## Gallus gallus PRKAG1 5'-AMP-activated protein kinase subunit gamma-1

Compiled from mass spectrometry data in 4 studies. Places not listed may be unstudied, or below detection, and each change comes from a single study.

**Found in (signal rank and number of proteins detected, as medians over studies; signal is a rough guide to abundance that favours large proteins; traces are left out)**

  breast muscle — rank 680 of 1300 (1 study)
  liver — rank 2200 of 5300 (1 study)
  bursa of Fabricius (Gallus gallus with Reticuloendotheliosis virus) — rank 2700 of 5600 (1 study)
  chondrogenic micromass culture — rank 2900 of 5900 (1 study)